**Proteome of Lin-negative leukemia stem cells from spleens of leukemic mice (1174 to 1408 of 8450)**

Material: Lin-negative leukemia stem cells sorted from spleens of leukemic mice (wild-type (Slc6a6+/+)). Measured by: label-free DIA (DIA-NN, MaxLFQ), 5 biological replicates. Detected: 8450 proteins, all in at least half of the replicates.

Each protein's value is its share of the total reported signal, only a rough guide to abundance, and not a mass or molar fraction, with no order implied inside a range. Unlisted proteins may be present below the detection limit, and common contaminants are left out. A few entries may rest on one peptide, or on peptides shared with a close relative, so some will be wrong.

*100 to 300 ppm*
Acads (Short-chain specific acyl-CoA dehydrogenase, mitochondrial) [Q07417]; Acat2 (Acetyl-CoA acetyltransferase, cytosolic) [Q8CAY6]; Acss1 (Acetyl-coenzyme A synthetase 2-like, mitochondrial) [Q99NB1]; Ada (Adenosine deaminase) [P03958]; Aifm1 (Apoptosis-inducing factor 1, mitochondrial) [Q9Z0X1]; Ak3 (GTP:AMP phosphotransferase AK3, mitochondrial) [Q9WTP7]; Akr1e2 (1,5-anhydro-D-fructose reductase) [Q9DCT1]; Alad (Delta-aminolevulinic acid dehydratase) [P10518]; Alg8 (Dolichyl pyrophosphate Glc1Man9GlcNAc2 alpha-1,3-glucosyltransferase) [Q6P8H8]; Amdhd2 (N-acetylglucosamine-6-phosphate deacetylase) [Q8JZV7]; Ankrd52 (Serine/threonine-protein phosphatase 6 regulatory ankyrin repeat subunit C) [Q8BTI7]; Ap1b1 (AP-1 complex subunit beta-1) [O35643]; Ap1m1 (AP-1 complex subunit mu-1) [P35585]; Ap2a1 (AP-2 complex subunit alpha-1) [P17426]; Ap2m1 (AP-2 complex subunit mu) [P84091]; Apmap (Adipocyte plasma membrane-associated protein) [Q9D7N9]; Aqp1 (Aquaporin-1) [Q02013]; Arglu1 (Arginine and glutamate-rich protein 1) [Q3UL36]; Arhgap45 (Rho GTPase-activating protein 45) [Q3TBD2]; Atp6v1b2 (V-type proton ATPase subunit B, brain isoform) [P62814]; Bak1 (Bcl-2 homologous antagonist/killer) [O08734]; Baz1b (Tyrosine-protein kinase BAZ1B) [Q9Z277]; Bcat2 (Branched-chain-amino-acid aminotransferase, mitochondrial) [O35855]; Bcl7a (B-cell CLL/lymphoma 7 protein family member A) [Q9CXE2]; Bcl7c (B-cell CLL/lymphoma 7 protein family member C) [O08664].
Blmh (Bleomycin hydrolase) [Q8R016]; Bysl (Bystin) [O54825]; Bzw2 (eIF5-mimic protein 1) [Q91VK1]; Cars1 (Cysteine--tRNA ligase, cytoplasmic) [Q9ER72]; Cbfb (Core-binding factor subunit beta) [Q08024]; Ccar2 (Cell cycle and apoptosis regulator protein 2) [Q8VDP4]; Ccdc12 (Coiled-coil domain-containing protein 12) [Q8R344]; Cd47 (Leukocyte surface antigen CD47) [Q61735]; Cdk12 (Cyclin-dependent kinase 12) [Q14AX6]; Celf1 (CUGBP Elav-like family member 1) [P28659]; Chchd3 (MICOS complex subunit Mic19) [Q9CRB9]; Chmp1b1 (Charged multivesicular body protein 1B1) [Q99LU0]; Chtop (Chromatin target of PRMT1 protein) [Q9CY57]; Cisd2 (CDGSH iron-sulfur domain-containing protein 2) [Q9CQB5]; Clns1a (Methylosome subunit pICln) [Q61189]; Cmas (N-acylneuraminate cytidylyltransferase) [Q99KK2]; Cmtm7 (CKLF-like MARVEL transmembrane domain-containing protein 7) [Q9ESD6]; Copg1 (Coatomer subunit gamma-1) [Q9QZE5]; Cops3 (COP9 signalosome complex subunit 3) [O88543]; Cops4 (COP9 signalosome complex subunit 4) [O88544]; Cox5a (Cytochrome c oxidase subunit 5A, mitochondrial) [P12787]; Cpne3 (Copine-3) [Q8BT60]; Csnk1a1 (Casein kinase I isoform alpha) [Q8BK63]; Ctnnbl1 (Beta-catenin-like protein 1) [Q9CWL8]; Ctps1 (CTP synthase 1) [P70698].
Cttn (Src substrate cortactin) [Q60598]; D8Ertd738e (Leydig cell tumor 10 kDa protein homolog) [Q8R1F0]; Dap3 (Small ribosomal subunit protein mS29) [Q9ER88]; Dapp1 (Dual adapter for phosphotyrosine and 3-phosphotyrosine and 3-phosphoinositide) [Q9QXT1]; Dbnl (Drebrin-like protein) [Q62418]; Dctn2 (Dynactin subunit 2) [Q99KJ8]; Ddt (D-dopachrome decarboxylase) [O35215]; Ddx19a (ATP-dependent RNA helicase DDX19A) [Q61655]; Dhrs4 (Dehydrogenase/reductase SDR family member 4) [Q99LB2]; Dnm1l (Dynamin-1-like protein) [Q8K1M6]; Dnpep (Aspartyl aminopeptidase) [Q9Z2W0]; Dnttip2 (Deoxynucleotidyltransferase terminal-interacting protein 2) [Q8R2M2]; Dpf2 (Zinc finger protein ubi-d4) [Q61103]; Dpm1 (Dolichol-phosphate mannosyltransferase subunit 1) [O70152]; Dtymk (Thymidylate kinase) [P97930]; Dync1li2 (Cytoplasmic dynein 1 light intermediate chain 2) [Q6PDL0]; Ech1 (Delta(3,5)-Delta(2,4)-dienoyl-CoA isomerase, mitochondrial) [O35459]; Efhd2 (EF-hand domain-containing protein D2) [Q9D8Y0]; Ehd1 (EH domain-containing protein 1) [Q9WVK4]; Ehd3 (EH domain-containing protein 3) [Q9QXY6]; Eif3m (Eukaryotic translation initiation factor 3 subunit M) [Q99JX4]; Eif6 (Eukaryotic translation initiation factor 6) [O55135]; Elp1 (Elongator complex protein 1) [Q7TT37]; Elp2 (Elongator complex protein 2) [Q91WG4]; Emd (Emerin) [O08579].
Ephx2 (Bifunctional epoxide hydrolase 2) [P34914]; Ero1a (ERO1-like protein alpha) [Q8R180]; Etfdh (Electron transfer flavoprotein-ubiquinone oxidoreductase, mitochondrial) [Q921G7]; Ezr (Ezrin) [P26040]; FAM120A (Constitutive coactivator of PPAR-gamma-like protein 1) [Q6A0A9]; Fn1 (Fibronectin) [P11276]; Fxr1 (RNA-binding protein FXR1) [Q61584]; Gabarapl2 (Gamma-aminobutyric acid receptor-associated protein-like 2) [P60521]; Gatd3 (Glutamine amidotransferase-like class 1 domain-containing protein 3, mitochondrial) [Q9D172]; Get3 (ATPase GET3) [O54984]; Gfm1 (Elongation factor G, mitochondrial) [Q8K0D5]; Glg1 (Golgi apparatus protein 1) [Q61543]; Gpx4 (Phospholipid hydroperoxide glutathione peroxidase GPX4) [O70325]; Gtf2f1 (General transcription factor IIF subunit 1) [Q3THK3]; Gtf2h2 (General transcription factor IIH subunit 2) [Q9JIB4]; Gtf2i (General transcription factor II-I) [Q9ESZ8]; Heatr3 (HEAT repeat-containing protein 3) [Q8BQM4]; Hist1h2af (Histone H2A type 1-F) [Q8CGP5]; Hk2 (Hexokinase-2) [O08528]; Hspa14 (Heat shock 70 kDa protein 14) [Q99M31]; Hspa4l (Heat shock 70 kDa protein 4L) [P48722]; Iars2 (Isoleucine--tRNA ligase, mitochondrial) [Q8BIJ6]; Idi1 (Isopentenyl-diphosphate Delta-isomerase 1) [P58044]; Ik (Protein Red) [Q9Z1M8]; Imp4 (U3 small nucleolar ribonucleoprotein protein IMP4) [Q8VHZ7].
Jpt2 (Jupiter microtubule associated homolog 2) [Q6PGH2]; Kdelr1/Kdelr2 (ER lumen protein-retaining receptor 1) [Q99JH8]; Kif2a (Kinesin-like protein KIF2A) [P28740]; Lamp1 (Lysosome-associated membrane glycoprotein 1) [P11438]; Lig1 (DNA ligase 1) [P37913]; Lrrc40 (Leucine-rich repeat-containing protein 40) [Q9CRC8]; Lsm7 (U6 snRNA-associated Sm-like protein LSm7) [Q9CQQ8]; Luc7l3 (Luc7-like protein 3) [Q5SUF2]; Mob4 (MOB-like protein phocein) [Q6PEB6]; Morf4l1 (Mortality factor 4-like protein 1) [P60762]; Mrpl37 (Large ribosomal subunit protein mL37) [Q921S7]; Mrps34 (Small ribosomal subunit protein mS34) [Q9JIK9]; Msh2 (DNA mismatch repair protein Msh2) [P43247]; Myo1g (Unconventional myosin-Ig) [Q5SUA5]; Naxe (NAD(P)H-hydrate epimerase) [Q8K4Z3]; Ncln (BOS complex subunit NCLN) [Q8VCM8]; Ndufa3 (NADH dehydrogenase [ubiquinone] 1 alpha subcomplex subunit 3) [Q9CQ91]; Ndufa6 (NADH dehydrogenase [ubiquinone] 1 alpha subcomplex subunit 6) [Q9CQZ5]; Ndufa8 (NADH dehydrogenase [ubiquinone] 1 alpha subcomplex subunit 8) [Q9DCJ5]; Ndufa9 (NADH dehydrogenase [ubiquinone] 1 alpha subcomplex subunit 9, mitochondrial) [Q9DC69]; Ndufs6 (NADH dehydrogenase [ubiquinone] iron-sulfur protein 6, mitochondrial) [P52503]; Ndufs8 (NADH dehydrogenase [ubiquinone] iron-sulfur protein 8, mitochondrial) [Q8K3J1]; Ndufv1 (NADH dehydrogenase [ubiquinone] flavoprotein 1, mitochondrial) [Q91YT0]; Nedd8 (Ubiquitin-like protein NEDD8) [P29595]; Nob1 (RNA-binding protein NOB1) [Q8BW10].
Nt5c (5'(3')-deoxyribonucleotidase, cytosolic type) [Q9JM14]; Nudcd1 (NudC domain-containing protein 1) [Q6PIP5]; Nup133 (Nuclear pore complex protein Nup133) [Q8R0G9]; Nup153 (Nuclear pore complex protein Nup153) [E9Q3G8]; Nutf2 (Nuclear transport factor 2) [P61971]; Ogt (UDP-N-acetylglucosamine--peptide N-acetylglucosaminyltransferase 110 kDa subunit) [Q8CGY8]; Ostf1 (Osteoclast-stimulating factor 1) [Q62422]; Pak1ip1 (p21-activated protein kinase-interacting protein 1) [Q9DCE5]; Pam16 (Mitochondrial import inner membrane translocase subunit TIM16) [Q9CQV1]; Pc (Pyruvate carboxylase, mitochondrial) [Q05920]; Pck2 (Phosphoenolpyruvate carboxykinase [GTP], mitochondrial) [Q8BH04]; Pcyox1l (Prenylcysteine oxidase 1-like) [Q8C7K6]; Pdcd6ip (Programmed cell death 6-interacting protein) [Q9WU78]; Pds5b (Sister chromatid cohesion protein PDS5 homolog B) [Q4VA53]; Pgrmc1 (Membrane-associated progesterone receptor component 1) [O55022]; Phf6 (PHD finger protein 6) [Q9D4J7]; Pitpnb (Phosphatidylinositol transfer protein beta isoform) [P53811]; Pml (Protein PML) [Q60953]; Pmm2 (Phosphomannomutase 2) [Q9Z2M7]; Pmpca (Mitochondrial-processing peptidase subunit alpha) [Q9DC61]; Pmpcb (Mitochondrial-processing peptidase subunit beta) [Q9CXT8]; Polr2l (DNA-directed RNA polymerases I, II, and III subunit RPABC5) [P62876]; Ppan (Suppressor of SWI4 1 homolog) [Q91YU8]; Ppif (Peptidyl-prolyl cis-trans isomerase F, mitochondrial) [Q99KR7]; Ppih (Peptidyl-prolyl cis-trans isomerase H) [Q9D868].
Ppox (Protoporphyrinogen oxidase) [P51175]; Ppp6c (Serine/threonine-protein phosphatase 6 catalytic subunit) [Q9CQR6]; Ppt1 (Palmitoyl-protein thioesterase 1) [O88531]; Pqbp1 (Polyglutamine-binding protein 1) [Q91VJ5]; Prpf3 (U4/U6 small nuclear ribonucleoprotein Prp3) [Q922U1]; Prpf6 (Pre-mRNA-processing factor 6) [Q91YR7]; Psmd5 (26S proteasome non-ATPase regulatory subunit 5) [Q8BJY1]; Pspc1 (Paraspeckle component 1) [Q8R326]; Ptpn7 (Tyrosine-protein phosphatase non-receptor type 7) [Q8BUM3]; Pttg1ip (Pituitary tumor-transforming gene 1 protein-interacting protein) [Q8R143]; Pum3 (Pumilio homolog 3) [Q8BKS9]; Pura (Transcriptional activator protein Pur-alpha) [P42669]; Pygb (Glycogen phosphorylase, brain form) [Q8CI94]; Qars1 (Glutamine--tRNA ligase) [Q8BML9]; Rab27a (Ras-related protein Rab-27A) [Q9ERI2]; Rab35 (Ras-related protein Rab-35) [Q6PHN9]; Rabgap1 (Rab GTPase-activating protein 1) [A2AWA9]; Rad21 (Double-strand-break repair protein rad21 homolog) [Q61550]; Rbm17 (Splicing factor 45) [Q8JZX4]; Rbm22 (Pre-mRNA-splicing factor RBM22) [Q8BHS3]; Rexo4 (RNA exonuclease 4) [Q6PAQ4]; Rfc5 (Replication factor C subunit 5) [Q9D0F6]; Rnf213 (E3 ubiquitin-protein ligase RNF213) [E9Q555]; Romo1 (Reactive oxygen species modulator 1) [P60603]; Rpia (Ribose-5-phosphate isomerase) [P47968].
Rrp15 (RRP15-like protein) [Q9CYX7]; Rrp9 (U3 small nucleolar RNA-interacting protein 2) [Q91WM3]; Rtn4 (Reticulon-4) [Q99P72]; Safb (Scaffold attachment factor B1) [D3YXK2]; Sar1a (Small COPII coat GTPase SAR1A) [P36536]; Sart1 (U4/U6.U5 tri-snRNP-associated protein 1) [Q9Z315]; Sart3 (Spliceosome associated factor 3, U4/U6 recycling protein) [Q9JLI8]; Sec13 (Protein SEC13 homolog) [Q9D1M0]; Sec24c (Sec24-related gene family, member C (S. cerevisiae)) [G3X972]; Shmt1 (Serine hydroxymethyltransferase, cytosolic) [P50431]; Smc3 (Structural maintenance of chromosomes protein 3) [Q9CW03]; Smc4 (Structural maintenance of chromosomes protein 4) [Q8CG47]; Smu1 (WD40 repeat-containing protein SMU1) [Q3UKJ7]; Snrpc (U1 small nuclear ribonucleoprotein C) [Q62241]; Srp72 (Signal recognition particle subunit SRP72) [F8VQC1]; Srpk1 (SRSF protein kinase 1) [O70551]; Srsf11 (Serine and arginine-rich-splicing factor 11) [E9Q6E5]; Srsf9 (Serine/arginine-rich splicing factor 9) [Q9D0B0]; Sun2 (SUN domain-containing protein 2) [Q8BJS4]; Sympk (Symplekin) [Q80X82]; Sypl1 (Synaptophysin-like protein 1) [O09117]; Tbl3 (Transducin beta-like protein 3) [Q8C4J7]; Tbxas1 (Thromboxane-A synthase) [P36423]; Tfg (TFG protein) [Q9Z1A1]; Thyn1 (Thymocyte nuclear protein 1) [Q91YJ3].
Tia1 (Cytotoxic granule associated RNA binding protein TIA1) [P52912]; Timm50 (Mitochondrial import inner membrane translocase subunit TIM50) [Q9D880]; Tmed7 (Transmembrane p24-trafficking protein 7) [D3YZZ5]; Tmx3 (Protein disulfide-isomerase TMX3) [Q8BXZ1]; Tpd52l2 (Tumor protein D54) [Q9CYZ2]; Tra2a (Transformer-2 protein homolog alpha) [Q6PFR5]; Trip4 (Activating signal cointegrator 1) [Q9QXN3]; Tspo (Translocator protein) [P50637]; Ttll12 (Tubulin--tyrosine ligase-like protein 12) [Q3UDE2]; Ubap2 (Ubiquitin-associated protein 2) [Q91VX2]; Ubqln2 (Ubiquilin-2) [Q9QZM0]; Urod (Uroporphyrinogen decarboxylase) [P70697]; Utp14a (U3 small nucleolar RNA-associated protein 14 homolog A) [Q640M1]; Utp3 (Something about silencing protein 10) [Q9JI13]; Vamp8 (Vesicle-associated membrane protein 8) [O70404]; Vapb (Vesicle-associated membrane protein-associated protein B) [Q9QY76]; Vbp1 (Prefoldin subunit 3) [P61759]; Vps13a (Intermembrane lipid transfer protein VPS13A) [Q5H8C4]; Vps13c (Intermembrane lipid transfer protein VPS13C) [Q8BX70]; Vps4b (Vacuolar protein sorting-associated protein 4B) [P46467]; Vrk1 (Serine/threonine-protein kinase VRK1) [Q80X41]; Wdcp (WD repeat and coiled-coil-containing protein) [Q6NV72]; Wdr18 (WD repeat-containing protein 18) [Q4VBE8]; Wdr43 (WD repeat-containing protein 43) [Q6ZQL4]; Wdr77 (Methylosome protein WDR77) [Q99J09].
Wipf1 (WAS/WASL-interacting protein family member 1) [Q8K1I7]; Wrnip1 (ATPase WRNIP1) [Q91XU0]; Xpnpep1 (Xaa-Pro aminopeptidase 1) [Q6P1B1]; Xpo5 (Exportin-5) [Q924C1]; Xrcc5 (X-ray repair cross-complementing protein 5) [P27641]; Yars1 (Tyrosine--tRNA ligase, cytoplasmic) [Q91WQ3]; Zc3h18 (Zinc finger CCCH domain-containing protein 18) [Q0P678]; Zranb2 (Zinc finger Ran-binding domain-containing protein 2) [Q9R020]; Zwint (Outer kinetochore KNL1 complex subunit ZWINT) [Q9CQU5]; Zyx (Zyxin) [Q62523].